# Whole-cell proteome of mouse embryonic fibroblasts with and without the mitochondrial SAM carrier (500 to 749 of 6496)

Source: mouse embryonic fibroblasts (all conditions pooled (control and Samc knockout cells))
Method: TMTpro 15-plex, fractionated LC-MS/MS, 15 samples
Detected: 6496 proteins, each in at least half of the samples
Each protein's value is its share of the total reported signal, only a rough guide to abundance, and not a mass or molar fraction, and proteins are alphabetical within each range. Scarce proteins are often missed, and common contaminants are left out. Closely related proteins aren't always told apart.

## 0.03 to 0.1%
Gene name	Description
Acadvl	Very long-chain specific acyl-CoA dehydrogenase, mitochondrial
Actr2	Actin-related protein 2
Adh5	Alcohol dehydrogenase class-3
Adsl	Adenylosuccinate lyase
Ahctf1	Protein ELYS
Ahcyl1	S-adenosylhomocysteine hydrolase-like protein 1
Ahsa1	Activator of 90 kDa heat shock protein ATPase homolog 1
Ak2	Adenylate kinase 2, mitochondrial
Akap12	A-kinase anchor protein 12
Akr1a1	Aldo-keto reductase family 1 member A1
Ankrd17	Ankyrin repeat domain-containing protein 17
Ap2a2	AP-2 complex subunit alpha-2
Ap2m1	AP-2 complex subunit mu
Ap3b1	AP-3 complex subunit beta-1
Arf1	ADP-ribosylation factor 1
Arhgef1	Rho guanine nucleotide exchange factor 1
Arid1a	AT-rich interactive domain-containing protein 1A
Arpc1b	Actin-related protein 2/3 complex subunit 1B
Arpc2	Actin-related protein 2/3 complex subunit 2
Atp13a1	Endoplasmic reticulum transmembrane helix translocase
Atrx	Transcriptional regulator ATRX
Atxn10	Ataxin-10
Bclaf1	Bcl-2-associated transcription factor 1
Blmh	Bleomycin hydrolase
Btf3	Transcription factor BTF3
Calm3/Calm2/Calm1/…	Calmodulin-3
Camk2d	Calcium/calmodulin-dependent protein kinase type II subunit delta
Ccar1	Cell division cycle and apoptosis regulator protein 1
Cdc37	Hsp90 co-chaperone Cdc37
Cdc42bpb	Serine/threonine-protein kinase MRCK beta
Cdk1	Cyclin-dependent kinase 1
Cep170	Centrosomal protein of 170 kDa
Clic1	Chloride intracellular channel protein 1
Cluh	Clustered mitochondria protein homolog
Cnn3	Calponin-3
Col3a1	Collagen alpha-1(III) chain
Cops2	COP9 signalosome complex subunit 2
Cops4	COP9 signalosome complex subunit 4
Cox5a	Cytochrome c oxidase subunit 5A, mitochondrial
Ctps1	CTP synthase 1
Ctsd	Cathepsin D
Cul1	Cullin-1
Cul2	Cullin-2
Cul4b	Cullin-4B
Cyb5r3	NADH-cytochrome b5 reductase 3
Dctn2	Dynactin subunit 2
Ddx17	Probable ATP-dependent RNA helicase DDX17
Ddx18	ATP-dependent RNA helicase DDX18
Ddx23	DEAD (Asp-Glu-Ala-Asp) box polypeptide 23
Ddx27	Probable ATP-dependent RNA helicase DDX27
Dek	Protein DEK
Diaph1	Protein diaphanous homolog 1
Dlat	Dihydrolipoyllysine-residue acetyltransferase component of pyruvate dehydrogenase complex, mitochondrial
Dnaja2	DnaJ homolog subfamily A member 2
Dync1i2	Cytoplasmic dynein 1 intermediate chain 2
Dync1li1	Cytoplasmic dynein 1 light intermediate chain 1
Ehd2	EH domain-containing protein 2
Eif2s2	Eukaryotic translation initiation factor 2 subunit 2
Eif3g	Eukaryotic translation initiation factor 3 subunit G
Eif3j1/Eif3j2	Eukaryotic translation initiation factor 3 subunit J-A
Eif3m	Eukaryotic translation initiation factor 3 subunit M
Eif5a	Eukaryotic translation initiation factor 5A-1
Elp1	Elongator complex protein 1
Epha2	Ephrin type-A receptor 2
Erc1	ELKS/Rab6-interacting/CAST family member 1
Esd	S-formylglutathione hydrolase
Esyt1	Extended synaptotagmin-1
Etf1	Eukaryotic peptide chain release factor subunit 1
Ezr	Ezrin
FAM120A	Constitutive coactivator of PPAR-gamma-like protein 1
Farsb	Phenylalanine--tRNA ligase beta subunit
Fat1	FAT atypical cadherin 1
Fbln2	Fibulin-2
Fh	Fumarate hydratase, mitochondrial
Fkbp9	Peptidyl-prolyl cis-trans isomerase FKBP9
Gbf1	Golgi-specific brefeldin A-resistance guanine nucleotide exchange factor 1
Gfpt1	Glutamine--fructose-6-phosphate aminotransferase [isomerizing] 1
Glod4	Glyoxalase domain-containing protein 4
Glrx3	Glutaredoxin-3
Gls	Glutaminase kidney isoform, mitochondrial
Gnb2	Guanine nucleotide-binding protein G(I)/G(S)/G(T) subunit beta-2
Got1	Aspartate aminotransferase, cytoplasmic
Gpd2	Glycerol-3-phosphate dehydrogenase, mitochondrial
Gstp1/Gstp2	Glutathione S-transferase P 1
H1-3	Histone H1.3
H1-5	Histone H1.5
Hadhb	Trifunctional enzyme subunit beta, mitochondrial
Hars1	Histidine--tRNA ligase, cytoplasmic
Hdgf	Hepatoma-derived growth factor
Hectd1	E3 ubiquitin-protein ligase HECTD1
Hk1	Hexokinase-1
Hnrnpab	Heterogeneous nuclear ribonucleoprotein A/B
Hnrnpc	Heterogeneous nuclear ribonucleoproteins C1/C2
Hnrnpd	Heterogeneous nuclear ribonucleoprotein D0
Hnrnpul2	Heterogeneous nuclear ribonucleoprotein U-like protein 2
Iars2	Isoleucine--tRNA ligase, mitochondrial
Idh1	Isocitrate dehydrogenase [NADP] cytoplasmic
Idh2	Isocitrate dehydrogenase [NADP], mitochondrial
Igf2bp2	Insulin-like growth factor 2 mRNA-binding protein 2
Ilk	Scaffold protein ILK
Ipo4	Importin-4
Ipo7	Importin-7
Ipo9	Importin-9
Kif11	Kinesin-like protein KIF11
Kif4	Chromosome-associated kinesin KIF4
Klc1	Kinesin light chain 1
Kntc1	Kinetochore-associated protein 1
Lama5	Laminin subunit alpha-5
Lamc1	Laminin subunit gamma-1
Lima1	LIM domain and actin-binding protein 1
Lmnb2	Lamin-B2
Lmo7	LIM domain only 7
Lonp1	Lon protease homolog, mitochondrial
Lrrfip1	Leucine-rich repeat flightless-interacting protein 1
Ly75	Lymphocyte antigen 75
Man2a1	Alpha-mannosidase 2
Mapre1	Microtubule-associated protein RP/EB family member 1
Me2	NAD-dependent malic enzyme, mitochondrial
Metap2	Methionine aminopeptidase 2
Mov10	Putative helicase MOV-10
Msh2	DNA mismatch repair protein Msh2
Msh6	DNA mismatch repair protein Msh6
Mta2	Metastasis-associated protein MTA2
Mtor	Serine/threonine-protein kinase mTOR
Mtrex	Exosome RNA helicase MTR4
Mvp	Major vault protein
Myef2	Myelin expression factor 2
Myo18a	Unconventional myosin-XVIIIa
Myo1e	Unconventional myosin-Ie
Ncaph	Condensin complex subunit 2
Nckap1	Nck-associated protein 1
Niban1	Protein Niban 1
Nmt1	Glycylpeptide N-tetradecanoyltransferase 1
Nnt	NAD(P) transhydrogenase, mitochondrial
Nrdc	Nardilysin
Nsfl1c	NSFL1 cofactor p47
Nup107	Nuclear pore complex protein Nup107
Nup214	Nuclear pore complex protein Nup214
Oat	Ornithine aminotransferase, mitochondrial
Ogdh	2-oxoglutarate dehydrogenase complex component E1
Ogt	UDP-N-acetylglucosamine--peptide N-acetylglucosaminyltransferase 110 kDa subunit
Ola1	Obg-like ATPase 1
P4ha1	Prolyl 4-hydroxylase subunit alpha-1
Pabpc4	Polyadenylate-binding protein
Pafah1b1	Platelet-activating factor acetylhydrolase IB subunit beta
Pakap	PALM2-AKAP2 fusion protein
Parp1	Poly [ADP-ribose] polymerase 1
Pcbp1	Poly(rC)-binding protein 1
Pck2	Phosphoenolpyruvate carboxykinase [GTP], mitochondrial
Pcm1	Pericentriolar material 1 protein
Pdha1	Pyruvate dehydrogenase E1 component subunit alpha, somatic form, mitochondrial
Pdhb	Pyruvate dehydrogenase E1 component subunit beta, mitochondrial
Pdlim1	PDZ and LIM domain protein 1
Pdlim7	PDZ and LIM domain protein 7
Pds5a	Sister chromatid cohesion protein PDS5 homolog A
Phb2	Prohibitin-2
Phldb1	Pleckstrin homology-like domain family B member 1
Pitpna	Phosphatidylinositol transfer protein alpha isoform
Pla2g4a	Cytosolic phospholipase A2
Plaa	Phospholipase A-2-activating protein
Polr1a	DNA-directed RNA polymerase I subunit RPA1
Polr2b	DNA-directed RNA polymerase II subunit RPB2
Polr2h	DNA-directed RNA polymerases I, II, and III subunit RPABC3
Pop1	Processing of 1, ribonuclease P/MRP family, (S. cerevisiae)
Ppfibp1	Liprin-beta-1
Ppp1ca	Serine/threonine-protein phosphatase PP1-alpha catalytic subunit
Ppp2r5d	Serine/threonine-protein phosphatase 2A 56 kDa regulatory subunit
Prdx6	Peroxiredoxin-6
Prkcsh	Glucosidase 2 subunit beta
Prpf40a	Pre-mRNA-processing factor 40 homolog A
Psip1	PC4 and SFRS1-interacting protein
Psma1	Proteasome subunit alpha type-1
Psma6	Proteasome subunit alpha type-6
Psmc2	26S proteasome regulatory subunit 7
Psmc6	26S proteasome regulatory subunit 10B
Psmd12	26S proteasome non-ATPase regulatory subunit 12
Psmd3	26S proteasome non-ATPase regulatory subunit 3
Psmd6	26S proteasome non-ATPase regulatory subunit 6
Psme1	Proteasome activator complex subunit 1
Ptk7	Inactive tyrosine-protein kinase 7
Rab1a	Ras-related protein Rab-1A
Rab3gap2	Rab3 GTPase-activating protein non-catalytic subunit
Rab7a	Ras-related protein Rab-7a
Rbbp7	Histone-binding protein RBBP7
Rbm14	RNA-binding protein 14
Rbm39	RNA-binding protein 39
Rdx	Radixin
Rnpep	Aminopeptidase B
Rpl15	Large ribosomal subunit protein eL15
Rpl17	Large ribosomal subunit protein uL22
Rpl23a	Large ribosomal subunit protein uL23
Rpl7a	Large ribosomal subunit protein eL8
Rpl8	Large ribosomal subunit protein uL2
Rps11	Small ribosomal subunit protein uS17
Rps19	Small ribosomal subunit protein eS19
Rps6	Small ribosomal subunit protein eS6
Rps6ka3	Ribosomal protein S6 kinase alpha-3
Rps9	Small ribosomal subunit protein uS4
Rrp12	RRP12-like protein
Rsl1d1	Ribosomal L1 domain-containing protein 1
Ruvbl1	RuvB-like 1
S100a6	Protein S100-A6
Sae1	SUMO-activating enzyme subunit 1
Safb	Scaffold attachment factor B1
Scfd1	Sec1 family domain-containing protein 1
Set	Protein SET
Sf3a3	Splicing factor 3A subunit 3
Slc25a24	Mitochondrial adenyl nucleotide antiporter SLC25A24
Slc3a2	Amino acid transporter heavy chain SLC3A2
Slk	STE20-like serine/threonine-protein kinase
Smarca4	SWI/SNF-related matrix-associated actin-dependent regulator of chromatin subfamily A member 4
Snrnp70	U1 small nuclear ribonucleoprotein 70 kDa
Snw1	SNW domain-containing protein 1
Snx1	Sorting nexin-1
Snx5	Sorting nexin-5
Srp54	Signal recognition particle subunit SRP54
Srp68	Signal recognition particle subunit SRP68
Srp72	Signal recognition particle subunit SRP72
Ssrp1	FACT complex subunit SSRP1
St13	Hsc70-interacting protein
Strap	Serine-threonine kinase receptor-associated protein
Sucla2	Succinate--CoA ligase [ADP-forming] subunit beta, mitochondrial
Supt6h	Transcription elongation factor SPT6
Sympk	Symplekin
Syncrip	Heterogeneous nuclear ribonucleoprotein Q
Tbc1d15	TBC1 domain family member 15
Thop1	Thimet oligopeptidase
Tmem214	Transmembrane protein 214
Tnpo1	Transportin-1
Top2b	DNA topoisomerase 2-beta
Tp53	Cellular tumor antigen p53
Tpt1	Translationally-controlled tumor protein
Tpx2	Targeting protein for Xklp2
Trip12	E3 ubiquitin-protein ligase TRIP12
Ttll12	Tubulin--tyrosine ligase-like protein 12
Txndc5	Thioredoxin domain-containing protein 5
Txnl1	Thioredoxin-like protein 1
U2af2	Splicing factor U2AF 65 kDa subunit
U2surp	U2 snRNP-associated SURP motif-containing protein
Ube4b	Ubiquitin conjugation factor E4 B
Ubr2	E3 ubiquitin-protein ligase UBR2
Ubtf	Nucleolar transcription factor 1
Uso1	General vesicular transport factor p115
Usp15	Ubiquitin carboxyl-terminal hydrolase 15
Usp47	Ubiquitin carboxyl-terminal hydrolase 47
Vdac1	Non-selective voltage-gated ion channel VDAC1
Vps35	Vacuolar protein sorting-associated protein 35
Vps4b	Vacuolar protein sorting-associated protein 4B
Xpnpep1	Xaa-Pro aminopeptidase 1
Ywhah	14-3-3 protein eta